# Escherichia coli entH (Proofreading thioesterase EntH) [P0A8Y9]

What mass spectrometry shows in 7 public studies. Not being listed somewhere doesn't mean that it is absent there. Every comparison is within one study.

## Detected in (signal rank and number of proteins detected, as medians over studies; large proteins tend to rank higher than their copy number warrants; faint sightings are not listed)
* cultured cells — no. 1300 of 2300 (1 study)
* biofilm — no. 1800 of 2600 (1 study)

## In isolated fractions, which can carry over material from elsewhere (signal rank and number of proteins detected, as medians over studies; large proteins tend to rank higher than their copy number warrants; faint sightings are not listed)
* cultured cells, soluble fraction — no. 580 of 2100 (1 study)

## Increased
* fur deletion vs wild type, anaerobic growth, in uropathogenic Escherichia coli CFT073 cells grown in MOPS glucose minimal medium: 470x (n=3)
* fur ryhB double deletion vs wild type, anaerobic growth, in uropathogenic Escherichia coli CFT073 cells grown in MOPS glucose minimal medium: 620x (n=3)
* fur ryhB double deletion vs wild type, aerobic growth, in uropathogenic Escherichia coli CFT073 cells grown in MOPS glucose minimal medium: 42x (n=3)
* aerobic vs anaerobic growth, wild type, in uropathogenic Escherichia coli CFT073 cells grown in MOPS glucose minimal medium: 18x (n=3); this study has 5 more such comparisons
* 2,2'-dipyridyl (iron chelation) vs no chelator, in tusA deletion, in Escherichia coli BW25113 cells grown anaerobically in LB with nitrate: quantified only in ΔtusA + dipyridyl (n=3)
* tolC ybjP double deletion vs wild type, exponential phase, in Escherichia coli BW25113 cells grown in Mueller Hinton broth, exponential phase: quantified only in ΔtolC ΔybjP exponential (n=3)
* tolC ybjP double deletion vs wild type, stationary phase, in Escherichia coli BW25113 cells grown in Mueller Hinton broth, stationary phase: quantified only in ΔtolC ΔybjP stationary (n=3)

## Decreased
* nitroxoline-resistant mutant M10 vs wild type, in Escherichia coli ATCC 25922 grown to early stationary phase in Mueller-Hinton broth: 2.9x (n=4)